Title: Pre-existing proteins of decellularized healthy human lung scaffolds repopulated with lung fibroblasts (rows 1–240 of 481)

Slices of distal lung from healthy donors were decellularized to leave the extracellular matrix scaffold. The scaffolds were then seeded with primary human lung fibroblasts grown in medium with heavy isotope-labelled arginine and lysine, and cultured for up to 9 days. Unlabelled (light) proteins come mainly from the original scaffold, while proteins newly made by the seeded cells carry the heavy label.

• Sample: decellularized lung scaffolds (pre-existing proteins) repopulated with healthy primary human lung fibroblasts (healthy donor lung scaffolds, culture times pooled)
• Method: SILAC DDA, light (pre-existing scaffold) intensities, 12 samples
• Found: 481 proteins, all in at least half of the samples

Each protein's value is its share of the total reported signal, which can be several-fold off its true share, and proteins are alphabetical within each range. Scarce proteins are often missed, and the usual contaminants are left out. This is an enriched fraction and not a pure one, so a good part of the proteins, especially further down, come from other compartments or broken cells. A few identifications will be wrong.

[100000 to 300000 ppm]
• COL6A3: usual location: secreted and extracellular space

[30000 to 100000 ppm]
• ALB: usual location: secreted
• COL6A1: usual location: secreted and extracellular space
• COL6A2: usual location: secreted and extracellular space
• HSPG2: usual location: secreted and extracellular space

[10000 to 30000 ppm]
• ACTB: usual location: cytoplasm and cytoskeleton
• ACTC1/ACTA1: usual location: cytoplasm and cytoskeleton
• ACTG2: usual location: cytoplasm and cytoskeleton
• APCS: usual location: secreted
• BGN: usual location: secreted and extracellular space
• COL1A2: usual location: secreted and extracellular space
• COL4A1: usual location: secreted and extracellular space
• COL4A2: usual location: secreted and extracellular space
• COL6A6: usual location: secreted and extracellular space
• DEFA1: usual location: secreted
• DEFA3: usual location: secreted
• FBN1: usual location: secreted and extracellular space
• FGA: usual location: secreted
• FGB: usual location: secreted
• FGG: usual location: secreted
• LAMA5: usual location: secreted and extracellular space
• LAMB2: usual location: secreted and extracellular space
• LAMC1: usual location: secreted and extracellular space
• MYH10: usual location: cell projection and lamellipodium
• MYH11: usual location: melanosome
• MYH9: usual location: cytoplasm and cytoskeleton
• POSTN: usual location: Golgi and secreted
• VIM: usual location: cytoplasm and cytoskeleton

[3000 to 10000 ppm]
• AGRN: usual location: secreted and extracellular space
• CLU: usual location: secreted and cytoplasm
• COL1A1: usual location: secreted and extracellular space
• COL4A5: usual location: secreted and extracellular space
• DCN: usual location: secreted and extracellular space
• DES: usual location: cytoplasm and myofibril
• DPT: usual location: secreted and extracellular space
• EMILIN1: usual location: secreted and extracellular space
• FLNA: usual location: cytoplasm and cell cortex
• FN1: usual location: secreted and extracellular space
• H3-3A: usual location: nucleus and chromosome
• H3C1/H3-4/H3-5: usual location: nucleus and chromosome
• H3C15: usual location: nucleus and chromosome
• H4C1: usual location: nucleus and chromosome
• HBA1
• LAMA3: usual location: secreted and extracellular space
• LAMB3: usual location: secreted and extracellular space
• LUM: usual location: secreted and extracellular space
• MFAP4: usual location: secreted and extracellular space
• NID1: usual location: secreted and extracellular space
• OGN: usual location: secreted and extracellular space
• PLEC: usual location: cytoplasm and cytoskeleton
• PRELP: usual location: secreted and extracellular space
• SLPI: usual location: secreted
• TGM2: usual location: cytoplasm and cytosol
• TIMP3: usual location: secreted and extracellular space
• TUBA1A: usual location: cytoplasm and cytoskeleton
• TUBA1B: usual location: cytoplasm and cytoskeleton
• TUBA1C: usual location: cytoplasm and cytoskeleton
• TUBB: usual location: cytoplasm and cytoskeleton
• TUBB4B: usual location: cytoplasm and cytoskeleton
• VTN: usual location: secreted and extracellular space

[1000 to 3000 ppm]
• AMBP: usual location: secreted and endoplasmic reticulum
• CAV1: usual location: Golgi and cell membrane
• CLTC: usual location: cytoplasmic vesicle membrane and membrane
• COL12A1: usual location: secreted and extracellular space
• COL4A3: usual location: secreted and extracellular space
• COL4A4: usual location: secreted and extracellular space
• CTSG: usual location: cell membrane and cytoplasmic granule
• ELN: usual location: secreted and extracellular space
• FBN2: usual location: secreted and extracellular space
• HBB
• KRT7: usual location: cytoplasm
• KRT8: usual location: cytoplasm and nucleus
• LAMC2: usual location: secreted and extracellular space
• MFAP2: usual location: secreted and extracellular space
• MYH14
• MYL6
• MYO1C: usual location: cytoplasm and nucleus
• NCAPG2: usual location: nucleus
• NPNT: usual location: secreted and extracellular space
• PHB1: usual location: mitochondrion and nucleus
• SLC4A1: usual location: cell membrane and basolateral cell membrane
• STOM: usual location: cell membrane and cytoplasm
• TGFBI: usual location: secreted and extracellular space
• TINAGL1: usual location: secreted
• TUBA4A: usual location: cytoplasm and cytoskeleton
• TUBB2A: usual location: cytoplasm and cytoskeleton
• TUBB3: usual location: cytoplasm and cytoskeleton
• TUBB4A: usual location: cytoplasm and cytoskeleton
• TUBB6: usual location: cytoplasm and cytoskeleton
• TUBB8: usual location: cytoplasm and cytoskeleton
• VDAC2: usual location: mitochondrion and membrane

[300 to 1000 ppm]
• A2M: usual location: secreted
• AHCY: usual location: cytoplasm and melanosome
• AOC3: usual location: cell membrane
• APOE: usual location: secreted and extracellular space
• ASPN: usual location: secreted and extracellular space
• ATP5F1A: usual location: mitochondrion and cell membrane
• C3: usual location: secreted and cell surface
• C4A: usual location: secreted and synapse
• C9: usual location: secreted and target cell membrane
• CCN5: usual location: secreted
• CD55: usual location: cell membrane and secreted
• COL14A1: usual location: secreted and extracellular space
• COL18A1: usual location: secreted and extracellular space
• COL21A1: usual location: secreted and extracellular space
• COL6A5: usual location: secreted and extracellular space
• CXCL17: usual location: secreted
• EEF1A1P5/EEF1A1/EEF1A2: usual location: cytoplasm
• EFEMP1: usual location: secreted and extracellular space
• FBLN1: usual location: secreted and extracellular space
• FBLN2: usual location: secreted and extracellular space
• FBLN5: usual location: secreted and extracellular space
• GAPDH: usual location: cytoplasm and cytosol
• GNAI2: usual location: cytoplasm and cytoskeleton
• GSN: usual location: cytoplasm and cytoskeleton
• H2BC14/H2BC15/H2BC9/…: usual location: nucleus and chromosome
• H2BC21/H2BC3/H2BC17/…: usual location: nucleus and chromosome
• HSPA8: usual location: cytoplasm and melanosome
• HSPB1: usual location: cytoplasm and nucleus
• IGHG1: usual location: secreted and cell membrane
• ITIH2: usual location: secreted
• KRT19
• LAMA4: usual location: secreted and extracellular space
• LMNA: usual location: nucleus and nucleoplasm
• LYZ: usual location: secreted
• MAOB: usual location: mitochondrion
• MT2A/MT1X/MT1G/…
• NID2: usual location: secreted and extracellular space
• PHB2: usual location: mitochondrion and cytoplasm
• PKM: usual location: cytoplasm and nucleus
• RPN1: usual location: endoplasmic reticulum and melanosome
• SBSPON: usual location: secreted and extracellular space
• SFTPA1/SFTPA2: usual location: secreted and extracellular space
• SLC25A3: usual location: mitochondrion
• SLC25A4: usual location: mitochondrion and membrane
• SLC25A5: usual location: mitochondrion and membrane
• SLC25A6: usual location: mitochondrion and membrane
• SUN2: usual location: nucleus and endosome membrane
• THBS1: usual location: secreted and cell surface
• TNXB: usual location: secreted and extracellular space
• TPM4: usual location: cytoplasm and cytoskeleton
• VCAN: usual location: secreted and extracellular space
• VDAC1: usual location: mitochondrion and cell membrane
• VWF: usual location: secreted and extracellular space

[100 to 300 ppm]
• ACTN1: usual location: cytoplasm and cytoskeleton
• ACTN4: usual location: nucleus and cytoplasm
• ANK1: usual location: cytoplasm and cytoskeleton
• ANXA2/ANXA2P2: usual location: secreted and extracellular space
• ANXA5
• ASS1: usual location: cytoplasm and cytosol
• BST2: usual location: Golgi and cell membrane
• CA4: usual location: cell membrane
• CD44: usual location: cell membrane and cell projection
• CD59: usual location: cell membrane and secreted
• CD81: usual location: cell membrane and basolateral cell membrane
• CKAP4: usual location: endoplasmic reticulum and cell membrane
• COL16A1: usual location: secreted and extracellular space
• COL3A1: usual location: secreted and extracellular space
• COL5A2: usual location: secreted and extracellular space
• COX4I1: usual location: mitochondrion
• COX5A: usual location: mitochondrion
• COX5B: usual location: mitochondrion
• CSRP1: usual location: nucleus
• CXCL12: usual location: secreted
• DDOST: usual location: endoplasmic reticulum
• DPYSL2: usual location: cytoplasm and cytosol
• DYNC1H1: usual location: cytoplasm and cytoskeleton
• EEF2: usual location: cytoplasm and nucleus
• EHD2: usual location: cell membrane and membrane
• ENO1: usual location: cytoplasm and cell membrane
• FLNC: usual location: cytoplasm and membrane
• FLOT1: usual location: cell membrane and endosome
• GNB2: usual location: cytoplasm and perinuclear region
• H2AC20/H2AC18: usual location: nucleus and chromosome
• HSP90AB1: usual location: cytoplasm and melanosome
• HSPA1B/HSPA1A: usual location: cytoplasm and cytoskeleton
• HTRA1: usual location: cell membrane and secreted
• IGHG3: usual location: secreted and cell membrane
• IGHG4: usual location: secreted and cell membrane
• IGKC: usual location: secreted and cell membrane
• IGLC2
• IMMT: usual location: mitochondrion
• KRT18: usual location: nucleus and cytoplasm
• LAMB1: usual location: secreted and extracellular space
• LDHB: usual location: cytoplasm and mitochondrion
• LGALS1: usual location: secreted and extracellular space
• LIMCH1: usual location: cytoplasm and cytoskeleton
• LPP: usual location: nucleus and cytoplasm
• LTBP1: usual location: secreted and extracellular space
• LTBP2: usual location: secreted and extracellular space
• MAOA: usual location: mitochondrion
• MFAP5: usual location: secreted and extracellular space
• MGP: usual location: secreted
• MMP23B: usual location: endoplasmic reticulum and membrane
• MMP28: usual location: secreted and extracellular space
• MMRN2: usual location: secreted and extracellular space
• MSN: usual location: cell membrane and cytoplasm
• MT-CO2: usual location: mitochondrion
• MYL12A/MYL12B
• MYL9: usual location: cytoplasm and cytoskeleton
• OLFML1: usual location: secreted
• PCBP1: usual location: nucleus and cytoplasm
• PLA2G2A: usual location: secreted and cell membrane
• PPIA: usual location: cytoplasm and secreted
• PRSS23: usual location: secreted
• PTGDS: usual location: rough endoplasmic reticulum and nucleus
• RPN2: usual location: endoplasmic reticulum
• SEMA3B: usual location: secreted and endoplasmic reticulum
• SERPINC1: usual location: secreted and extracellular space
• SERPINF2: usual location: secreted
• SRPX: usual location: cell surface
• TLN1: usual location: cell projection and ruffle membrane
• TNC: usual location: secreted and extracellular space
• TNFSF13: usual location: secreted
• TNS1: usual location: cell surface and cell junction
• TPM2: usual location: cytoplasm and cytoskeleton
• TPM3: usual location: cytoplasm and cytoskeleton
• TSPO: usual location: mitochondrion
• TUBB1: usual location: cytoplasm and cytoskeleton
• VDAC3: usual location: mitochondrion and membrane
• VWA1: usual location: secreted and extracellular space

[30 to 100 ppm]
• ANXA1: usual location: nucleus and cytoplasm
• ATP2A2: usual location: endoplasmic reticulum and sarcoplasmic reticulum membrane
• CD36: usual location: cell membrane and membrane raft
• CHCHD3: usual location: mitochondrion and cytoplasm
• EZR: usual location: apical cell membrane and cell projection
• GNB1
• HSP90AA1: usual location: nucleus and cytoplasm
• LDHA: usual location: cytoplasm
• LMNB2: usual location: nucleus
• PGK1: usual location: cytoplasm and cytosol
• RACK1: usual location: cell membrane and cytoplasm
• RPL7: usual location: cytoplasm
• STT3A: usual location: endoplasmic reticulum
• TAGLN: usual location: cytoplasm
• TAGLN2
• TMED10: usual location: endoplasmic reticulum and Golgi
• TUFM: usual location: mitochondrion
• UQCRC2: usual location: mitochondrion
• USP29: usual location: cytoplasm and perinuclear region

Collagen VI chains and the basement membrane proteoglycan perlecan lead the list, with laminins, collagen IV, fibrillin-1, biglycan and periostin also prominent, as expected for lung matrix. Albumin, fibrinogen chains, hemoglobin and neutrophil defensins reflect blood and plasma trapped in the tissue. Some light signal from cytoskeletal proteins may come from seeded cells whose proteins were not yet fully labelled. The 12 samples come from scaffolds of only 4 donors, each sampled at several culture times.